Serum small molecules of Swiss Webster mice colonized with a five-member defined gut community

Germ-free adult male Swiss Webster mice were colonized with a mixture of five human gut bacteria: Bacteroides thetaiotaomicron, Collinsella aerofaciens, Eubacterium rectale, Parabacteroides distasonis and Edwardsiella tarda. Serum was collected four weeks later by cardiac puncture. It was profiled by hydrophilic interaction chromatography mass spectrometry with identification against a library of authentic standards.

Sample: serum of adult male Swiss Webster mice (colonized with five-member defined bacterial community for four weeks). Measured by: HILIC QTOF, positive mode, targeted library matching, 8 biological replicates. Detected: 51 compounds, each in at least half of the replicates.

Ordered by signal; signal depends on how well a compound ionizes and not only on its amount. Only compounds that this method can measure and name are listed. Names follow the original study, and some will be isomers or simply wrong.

{"Rank": 1, "Compound": "Choline"}
{"Rank": 2, "Compound": "Glycerophosphocholine"}
{"Rank": 3, "Compound": "Betaine"}
{"Rank": 4, "Compound": "Creatine"}
{"Rank": 5, "Compound": "Creatinine"}
{"Rank": 6, "Compound": "Arginine"}
{"Rank": 7, "Compound": "Trigonelline"}
{"Rank": 8, "Compound": "Lysine"}
{"Rank": 9, "Compound": "Leucine or Norleucine"}
{"Rank": 10, "Compound": "Allo-isoleucine or Isoleucine"}
{"Rank": 11, "Compound": "Glutamine"}
{"Rank": 12, "Compound": "Methionine"}
{"Rank": 13, "Compound": "Taurocholic acid"}
{"Rank": 14, "Compound": "Phenylalanine"}
{"Rank": 15, "Compound": "N6,N6,N6-Trimethyllysine"}
{"Rank": 16, "Compound": "Threonine"}
{"Rank": 17, "Compound": "8-Aminooctanoic acid"}
{"Rank": 18, "Compound": "1-Methylnicotinamide"}
{"Rank": 19, "Compound": "beta-Alanine or Sarcosine"}
{"Rank": 20, "Compound": "Citrulline"}
{"Rank": 21, "Compound": "Ornithine"}
{"Rank": 22, "Compound": "Tryptophan"}
{"Rank": 23, "Compound": "Nicotinamide"}
{"Rank": 24, "Compound": "Adipic acid"}
{"Rank": 25, "Compound": "Glutamic acid"}
{"Rank": 26, "Compound": "1-Aminocyclopropane-1-carboxylic acid"}
{"Rank": 27, "Compound": "Serine"}
{"Rank": 28, "Compound": "Linolenic acid"}
{"Rank": 29, "Compound": "Octanoylglycine"}
{"Rank": 30, "Compound": "Tyrosine"}
{"Rank": 31, "Compound": "MG 18:1"}
{"Rank": 32, "Compound": "Cytosine"}
{"Rank": 33, "Compound": "Arabitol"}
{"Rank": 34, "Compound": "5-Hydroxyindole"}
{"Rank": 35, "Compound": "Asparagine"}
{"Rank": 36, "Compound": "Histamine"}
{"Rank": 37, "Compound": "Putrescine"}
{"Rank": 38, "Compound": "N-Acetyllysine"}
{"Rank": 39, "Compound": "Cytidine"}
{"Rank": 40, "Compound": "Deoxycytidine"}
{"Rank": 41, "Compound": "5-Valerolactone"}
{"Rank": 42, "Compound": "Homocitrulline"}
{"Rank": 43, "Compound": "Aspartic acid"}
{"Rank": 44, "Compound": "25-Hydroxycholesterol"}
{"Rank": 45, "Compound": "Cortisone"}
{"Rank": 46, "Compound": "Ferulic acid"}
{"Rank": 47, "Compound": "Hypotaurine"}
{"Rank": 48, "Compound": "Pimelic acid"}
{"Rank": 49, "Compound": "3-Hydroxyanthranilic acid or Salicylhydroxamic acid"}
{"Rank": 50, "Compound": "Ursocholic acid"}
{"Rank": 51, "Compound": "dGMP"}

The most intense signals are choline, glycerophosphocholine and betaine, with creatine, creatinine and common amino acids next. Microbially linked compounds such as 5-hydroxyindole and putrescine appear only at low levels.